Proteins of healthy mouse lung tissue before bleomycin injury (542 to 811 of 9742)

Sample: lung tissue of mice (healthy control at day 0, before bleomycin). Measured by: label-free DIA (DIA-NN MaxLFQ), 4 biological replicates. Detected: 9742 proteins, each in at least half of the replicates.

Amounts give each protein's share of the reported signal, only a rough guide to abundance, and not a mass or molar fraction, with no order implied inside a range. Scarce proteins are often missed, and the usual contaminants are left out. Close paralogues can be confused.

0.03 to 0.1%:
- Enpep – Glutamyl aminopeptidase [P16406]

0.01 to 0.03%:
- Acaa1a – 3-ketoacyl-CoA thiolase A, peroxisomal [Q921H8]
- Acad9 – Complex I assembly factor ACAD9, mitochondrial [Q8JZN5]
- Acadm – Medium-chain specific acyl-CoA dehydrogenase, mitochondrial [P45952]
- Acot1 – Acyl-coenzyme A thioesterase 1 [O55137]
- Acsl1 – Long-chain-fatty-acid--CoA ligase 1 [P41216]
- Ahsg – Alpha-2-HS-glycoprotein [P29699]
- Akap12 – A-kinase anchor protein 12 [Q9WTQ5]
- Akap5 – A-kinase anchor protein 5 [D3YVF0]
- Alcam – CD166 antigen [Q61490]
- Aldh3a1 – Aldehyde dehydrogenase, dimeric NADP-preferring [P47739]
- Aldh3a2 – Aldehyde dehydrogenase family 3 member A2 [P47740]
- Aldh4a1 – Delta-1-pyrroline-5-carboxylate dehydrogenase, mitochondrial [Q8CHT0]
- Aldh9a1 – 4-trimethylaminobutyraldehyde dehydrogenase [Q9JLJ2]
- Ank3 – Ankyrin-3 [G5E8K5]
- Anxa11 – Annexin A11 [P97384]
- Aoc3 – Amine oxidase [copper-containing] 3 [O70423]
- Aox3 – Aldehyde oxidase 3 [G3X982]
- Ap2a1 – AP-2 complex subunit alpha-1 [P17426]
- Apmap – Adipocyte plasma membrane-associated protein [Q9D7N9]
- Apoh – Beta-2-glycoprotein 1 [Q01339]
- Arf4 – ADP-ribosylation factor 4 [P61750]
- Arl8a – ADP-ribosylation factor-like protein 8A [Q8VEH3]
- Arpc4 – Actin-related protein 2/3 complex subunit 4 [P59999]
- Atp1a2 – Sodium/potassium-transporting ATPase subunit alpha-2 [Q6PIE5]
- Atp2a3 – Sarcoplasmic/endoplasmic reticulum calcium ATPase 3 [Q64518]
- Atp2b1 – Plasma membrane calcium-transporting ATPase 1 [G5E829]
- Atp5mk – ATP synthase F(0) complex subunit k, mitochondrial [Q78IK2]
- Atp6v1b2 – V-type proton ATPase subunit B, brain isoform [P62814]
- Atpif1 – ATP synthase F1 subunit epsilon [E9PV44]
- Bub3 – Mitotic checkpoint protein BUB3 [Q9WVA3]
- Calcrl – Calcitonin gene-related peptide type 1 receptor [Q9R1W5]
- Camk2d – Calcium/calmodulin-dependent protein kinase type II subunit delta [Q6PHZ2]
- Cand1 – Cullin-associated NEDD8-dissociated protein 1 [Q6ZQ38]
- Capn1 – Calpain-1 catalytic subunit [O35350]
- Cct2 – T-complex protein 1 subunit beta [P80314]
- Cct3 – T-complex protein 1 subunit gamma [P80318]
- Cct5 – T-complex protein 1 subunit epsilon [P80316]
- Cct7 – T-complex protein 1 subunit eta [P80313]
- Cd47 – Leukocyte surface antigen CD47 [Q61735]
- Cd9 – CD9 antigen [P40240]
- Cdc42 – Cell division control protein 42 homolog [P60766]
- Cdh5 – Cadherin-5 [P55284]
- Cfb – Complement factor B [P04186]
- Chchd3 – MICOS complex subunit Mic19 [Q9CRB9]
- Ckm – Creatine kinase M-type [P07310]
- Ckmt2 – Creatine kinase S-type, mitochondrial [Q6P8J7]
- Cldn18 – Claudin-18 [P56857]
- Clic1 – Chloride intracellular channel protein 1 [Q9Z1Q5]
- Clic3 – Chloride intracellular channel protein 3 [Q9D7P7]
- Clint1 – Clathrin interactor 1 [Q99KN9]
- Clta – Clathrin light chain A [O08585]
- Cltb – Clathrin light chain B [Q6IRU5]
- Clu – Clusterin [Q06890]
- Col4a2 – Collagen alpha-2(IV) chain [P08122]
- Copa – Coatomer subunit alpha [Q8CIE6]
- Copb1 – Coatomer subunit beta [Q9JIF7]
- Copb2 – Coatomer subunit beta' [O55029]
- Crip1 – Cysteine-rich protein 1 [P63254]
- Ctsb – Cathepsin B [P10605]
- Ctsc – Dipeptidyl peptidase 1 [P97821]
- Cttn – Src substrate cortactin [Q60598]
- Cxadr – Coxsackievirus and adenovirus receptor homolog [P97792]
- Cyc1 – Cytochrome c1, heme protein, mitochondrial [Q9D0M3]
- Cyfip1 – Cytoplasmic FMR1-interacting protein 1 [Q7TMB8]
- Dars1 – Aspartate--tRNA ligase, cytoplasmic [Q922B2]
- Dctn2 – Dynactin subunit 2 [Q99KJ8]
- Dcxr – L-xylulose reductase [Q91X52]
- Ddah2 – Putative hydrolase DDAH2 [Q99LD8]
- Ddost – Dolichyl-diphosphooligosaccharide--protein glycosyltransferase 48 kDa subunit [O54734]
- Ddx1 – ATP-dependent RNA helicase DDX1 [Q91VR5]
- Ddx39b – Spliceosome RNA helicase Ddx39b [Q9Z1N5]
- Decr1 – 2,4-dienoyl-CoA reductase [(3E)-enoyl-CoA-producing], mitochondrial [Q9CQ62]
- Dhx9 – ATP-dependent RNA helicase A [O70133]
- Dlst – Dihydrolipoyllysine-residue succinyltransferase component of 2-oxoglutarate dehydrogenase complex, mitochondrial [Q9D2G2]
- Dnm2 – Dynamin-2 [P39054]
- Dnpep – Aspartyl aminopeptidase [Q9Z2W0]
- Dpp3 – Dipeptidyl peptidase 3 [Q99KK7]
- Dpt – Dermatopontin [Q9QZZ6]
- Dpysl3 – Dihydropyrimidinase-related protein 3 [Q62188]
- Dync1i2 – Cytoplasmic dynein 1 intermediate chain 2 [O88487]
- Dync1li1 – Cytoplasmic dynein 1 light intermediate chain 1 [Q8R1Q8]
- Echs1 – Enoyl-CoA hydratase, mitochondrial [Q8BH95]
- Eif2s1 – Eukaryotic translation initiation factor 2 subunit 1 [Q6ZWX6]
- Eif3h – Eukaryotic translation initiation factor 3 subunit H [Q91WK2]
- Eif4a2 – Eukaryotic initiation factor 4A-II [P10630]
- Eif4b – Eukaryotic translation initiation factor 4B [Q8BGD9]
- Eif4h – Eukaryotic translation initiation factor 4H [Q9WUK2]
- Eif6 – Eukaryotic translation initiation factor 6 [O55135]
- Elavl1 – ELAV-like protein 1 [P70372]
- Elob – Elongin-B [P62869]
- Eml1 – Echinoderm microtubule-associated protein-like 1 [Q05BC3]
- Entpd1 – Ectonucleoside triphosphate diphosphohydrolase 1 [P55772]
- Epb41 – Protein 4.1 [P48193]
- Esam – Endothelial cell-selective adhesion molecule [Q925F2]
- Esyt1 – Extended synaptotagmin-1 [Q3U7R1]
- Farp1 – FERM, ARHGEF and pleckstrin domain-containing protein 1 [F8VPU2]
- Fbl – rRNA 2'-O-methyltransferase fibrillarin [P35550]
- Fgf1 – Fibroblast growth factor 1 [P61148]
- Fmo3 – Flavin-containing monooxygenase 3 [P97501]
- Fn1 – Fibronectin [P11276]
- Fn3krp – Ketosamine-3-kinase [Q8K274]
- Fth1 – Ferritin heavy chain [P09528]
- Ftl1 – Ferritin light chain 1 [P29391]
- Gda – Guanine deaminase [Q9R111]
- Glt28d2 – N-acetylglucosaminyldiphosphodolichol N-acetylglucosaminyltransferase [Q0VD95]
- Gnas – Guanine nucleotide-binding protein G(s) subunit alpha isoforms XLas [Q6R0H7]
- Gpx1 – Glutathione peroxidase 1 [P11352]
- Gucy1a1 – Guanylate cyclase soluble subunit alpha-1 [Q9ERL9]
- Gucy1b1 – Guanylate cyclase soluble subunit beta-1 [O54865]
- Hacd3 – Very-long-chain (3R)-3-hydroxyacyl-CoA dehydratase 3 [Q8K2C9]
- Hdgf – Hepatoma-derived growth factor [P51859]
- Hnrnpab – Heterogeneous nuclear ribonucleoprotein A/B [Q99020]
- Hnrnpul2 – Heterogeneous nuclear ribonucleoprotein U-like protein 2 [Q00PI9]
- Hsd17b10 – 3-hydroxyacyl-CoA dehydrogenase type-2 [O08756]
- Hsd17b4 – Peroxisomal multifunctional enzyme type 2 [P51660]
- Hspa1b – Heat shock 70 kDa protein 1B [P17879]
- Hspa4 – Heat shock 70 kDa protein 4 [Q61316]
- Hyou1 – Hypoxia up-regulated protein 1 [Q9JKR6]
- Icam1 – Intercellular adhesion molecule 1 [P13597]
- Idh3g – Isocitrate dehydrogenase [NAD] subunit gamma 1, mitochondrial [P70404]
- Ifi47 – Immunity related GTPase family D [A0A1G5SK64]
- Ifitm3 – Interferon-induced transmembrane protein 3 [Q9CQW9]
- Ighg1 – Ig gamma-1 chain C region, membrane-bound form [P01869]
- Igkc – Immunoglobulin kappa constant [P01837]
- Iqgap2 – Ras GTPase-activating-like protein IQGAP2 [Q3UQ44]
- Itga1 – Integrin alpha-1 [Q3V3R4]
- Itih2 – Inter-alpha-trypsin inhibitor heavy chain H2 [Q61703]
- Kctd12 – BTB/POZ domain-containing protein KCTD12 [Q6WVG3]
- Kdm1a – Lysine-specific histone demethylase 1A [Q6ZQ88]
- Kpnb1 – Importin subunit beta-1 [P70168]
- Kras – GTPase KRas [P32883]
- Lamp1 – Lysosome-associated membrane glycoprotein 1 [P11438]
- Lbr – Delta(14)-sterol reductase LBR [Q3U9G9]
- Lmnb2 – Lamin-B2 [P21619]
- Lta4h – Leukotriene A-4 hydrolase [P24527]
- Lxn – Latexin [P70202]
- Macroh2a2 – Core histone macro-H2A.2 [Q8CCK0]
- Mal2 – Protein MAL2 [Q8BI08]
- Map4 – Microtubule-associated protein 4 [P27546]
- Mapre1 – Microtubule-associated protein RP/EB family member 1 [Q61166]
- Mapt – Microtubule-associated protein tau [P10637]
- Mccc1 – Methylcrotonoyl-CoA carboxylase subunit alpha, mitochondrial [Q99MR8]
- Mob4 – MOB-like protein phocein [Q6PEB6]
- Mtdh – Protein LYRIC [Q80WJ7]
- Mup18/Mup6/Mup11/… – Major urinary protein 18 [A2BIM8]
- Mvp – Major vault protein [Q9EQK5]
- Napsa – Napsin-A [O09043]
- Nherf1 – Na(+)/H(+) exchange regulatory cofactor NHE-RF1 [P70441]
- Niban1 – Protein Niban 1 [Q3UW53]
- Niban2 – Protein Niban 2 [Q8R1F1]
- Nid2 – Nidogen-2 [O88322]
- Nsfl1c – NSFL1 cofactor p47 [Q9CZ44]
- Nudc – Nuclear migration protein nudC [O35685]
- Nup93 – Nuclear pore complex protein Nup93 [Q8BJ71]
- Nutf2 – Nuclear transport factor 2 [P61971]
- Ocln – Occludin [Q61146]
- Oxct1 – Succinyl-CoA:3-ketoacid coenzyme A transferase 1, mitochondrial [Q9D0K2]
- Pabpc1 – Polyadenylate-binding protein 1 [P29341]
- Pafah1b1 – Platelet-activating factor acetylhydrolase IB subunit beta [P63005]
- Pcbp1 – Poly(rC)-binding protein 1 [P60335]
- Pcbp2 – Poly(rC)-binding protein 2 [Q61990]
- Pcca – Propionyl-CoA carboxylase alpha chain, mitochondrial [Q91ZA3]
- Pdcd6ip – Programmed cell death 6-interacting protein [Q9WU78]
- Pde5a – cGMP-specific 3',5'-cyclic phosphodiesterase [Q8CG03]
- Pdhb – Pyruvate dehydrogenase E1 component subunit beta, mitochondrial [Q9D051]
- Pdlim2 – PDZ and LIM domain protein 2 [Q8R1G6]
- Pgls – 6-phosphogluconolactonase [Q9CQ60]
- Pgm1 – Phosphoglucomutase-1 [Q9D0F9]
- Pgm5 – Phosphoglucomutase-like protein 5 [Q8BZF8]
- Phb2 – Prohibitin-2 [O35129]
- Pitpna – Phosphatidylinositol transfer protein alpha isoform [P53810]
- Prkar1a – cAMP-dependent protein kinase type I-alpha regulatory subunit [Q9DBC7]
- Prkcsh – Glucosidase 2 subunit beta [O08795]
- Prpf19 – Pre-mRNA-processing factor 19 [Q99KP6]
- Psma3 – Proteasome subunit alpha type-3 [O70435]
- Psmb1 – Proteasome subunit beta type-1 [O09061]
- Psmb2 – Proteasome subunit beta type-2 [Q9R1P3]
- Psmb4 – Proteasome subunit beta type-4 [P99026]
- Psmb6 – Proteasome subunit beta type-6 [Q60692]
- Psmd2 – 26S proteasome non-ATPase regulatory subunit 2 [Q8VDM4]
- Ptges3 – Prostaglandin E synthase 3 [Q9R0Q7]
- Ptprb – Receptor-type tyrosine-protein phosphatase beta [B2RU80]
- Pura – Transcriptional activator protein Pur-alpha [P42669]
- Pxn – Paxillin [Q8VI36]
- Pygm – Glycogen phosphorylase, muscle form [Q9WUB3]
- Rab10 – Ras-related protein Rab-10 [P61027]
- Rab5b – Ras-related protein Rab-5B [P61021]
- Rab5c – Ras-related protein Rab-5C [P35278]
- Rab8a – Ras-related protein Rab-8A [P55258]
- Ranbp1 – Ran-specific GTPase-activating protein [P34022]
- Rbmx – RNA-binding motif protein, X chromosome [Q9WV02]
- Rbp1 – Retinol-binding protein 1 [Q00915]
- Rhog – Rho-related GTP-binding protein RhoG [P84096]
- Rpl13 – Large ribosomal subunit protein eL13 [P47963]
- Rpl17 – Large ribosomal subunit protein uL22 [Q9CPR4]
- Rpl19 – Large ribosomal subunit protein eL19 [P84099]
- Rpl23 – Large ribosomal subunit protein uL14 [P62830]
- Rpl27 – Large ribosomal subunit protein eL27 [P61358]
- Rpl28 – Large ribosomal subunit protein eL28 [P41105]
- Rpl31 – Large ribosomal subunit protein eL31 [P62900]
- Rpl5 – Large ribosomal subunit protein uL18 [P47962]
- Rpl7 – Large ribosomal subunit protein uL30 [P14148]
- Rpl8 – Large ribosomal subunit protein uL2 [P62918]
- Rpn2 – Dolichyl-diphosphooligosaccharide--protein glycosyltransferase subunit 2 [Q9DBG6]
- Rps10 – Small ribosomal subunit protein eS10 [P63325]
- Rps13 – Small ribosomal subunit protein uS15 [P62301]
- Rps15 – Small ribosomal subunit protein uS19 [P62843]
- Rps15a – Small ribosomal subunit protein uS8 [P62245]
- Rps23 – Small ribosomal subunit protein uS12 [P62267]
- Rps26 – Small ribosomal subunit protein eS26 [P62855]
- Rps28 – Small ribosomal subunit protein eS28 [P62858]
- Rps5 – Small ribosomal subunit protein uS7 [P97461]
- Ruvbl1 – RuvB-like 1 [P60122]
- Sacm1l – Phosphatidylinositol-3-phosphatase SAC1 [Q9EP69]
- Sec61b – Protein transport protein Sec61 subunit beta [Q9CQS8]
- Septin11 – Septin-11 [Q8C1B7]
- Septin2 – Septin-2 [P42208]
- Septin4 – Septin-4 [P28661]
- Serpinb9 – Leukocyte elastase inhibitor [O08797]
- Sfpq – Splicing factor, proline- and glutamine-rich [Q8VIJ6]
- Sftpc – Surfactant protein C [P21841]
- Sfxn3 – Sideroflexin-3 [Q91V61]
- Sh3bgrl3 – SH3 domain-binding glutamic acid-rich-like protein 3 [Q91VW3]
- Skp1 – S-phase kinase-associated protein 1 [Q9WTX5]
- Slc34a2 – Sodium-dependent phosphate transport protein 2B [Q9DBP0]
- Slc44a2 – Choline transporter-like protein 2 [Q8BY89]
- Slco2a1 – Solute carrier organic anion transporter family member 2A1 [Q9EPT5]
- Snd1 – Staphylococcal nuclease domain-containing protein 1 [Q78PY7]
- Snrpd3 – Small nuclear ribonucleoprotein Sm D3 [P62320]
- Sod3 – Extracellular superoxide dismutase [Cu-Zn] [O09164]
- Sorbs1 – Sorbin and SH3 domain-containing protein 1 [Q62417]
- Sord – Sorbitol dehydrogenase [Q64442]
- Spon1 – Spondin-1 [Q8VCC9]
- Spr – Sepiapterin reductase [Q64105]
- Spta1 – Spectrin alpha chain, erythrocytic 1 [P08032]
- Src – Proto-oncogene tyrosine-protein kinase Src [P05480]
- Srsf7 – Serine/arginine-rich splicing factor 7 [Q8BL97]
- St13 – Hsc70-interacting protein [Q99L47]
- Stip1 – Stress-induced-phosphoprotein 1 [Q60864]
- Stom – Stomatin [P54116]
- Stx7 – Syntaxin-7 [O70439]
- Sub1 – Activated RNA polymerase II transcriptional coactivator p15 [P11031]
- Suclg1 – Succinate--CoA ligase [ADP/GDP-forming] subunit alpha, mitochondrial [Q9WUM5]
- Sypl – MARVEL domain-containing protein [Q3TVX7]
- Tapbp – Tapasin [Q9R233]
- Tcp1 – T-complex protein 1 subunit alpha [P11983]
- Thbs1 – Thrombospondin-1 [P35441]
- Tmem30a – Cell cycle control protein 50A [Q8VEK0]
- Tmem43 – Transmembrane protein 43 [Q9DBS1]
- Tns3 – Tensin-3 [Q5SSZ5]
- Tpp1 – Tripeptidyl-peptidase 1 [O89023]
- Tpp2 – Tripeptidyl-peptidase 2 [Q64514]
- Tra2b – Transformer-2 protein homolog beta [P62996]
- Tst – Thiosulfate sulfurtransferase [P52196]
- Tuba1a – Tubulin alpha-1A chain [P68369]
- Tubb2a – Tubulin beta-2A chain [Q7TMM9]
- Tufm – Elongation factor Tu, mitochondrial [Q8BFR5]
- Txndc5 – Thioredoxin domain-containing protein 5 [Q91W90]
- Txnrd1 – Thioredoxin reductase 1, cytoplasmic [Q9JMH6]
- Ugp2 – UTP--glucose-1-phosphate uridylyltransferase [Q91ZJ5]
- Uqcrc2 – Cytochrome b-c1 complex subunit 2, mitochondrial [Q9DB77]
- Usp5 – Ubiquitin carboxyl-terminal hydrolase 5 [P56399]
- Vps26a – Vacuolar protein sorting-associated protein 26A [P40336]
- Vps29 – Vacuolar protein sorting-associated protein 29 [Q9QZ88]
- Vps35 – Vacuolar protein sorting-associated protein 35 [Q9EQH3]
- Vtn – Vitronectin [P29788]
- Vwa5a – von Willebrand factor A domain-containing protein 5A [Q99KC8]
- Vwf – von Willebrand factor [Q8CIZ8]
- Wars1 – Tryptophan--tRNA ligase, cytoplasmic [P32921]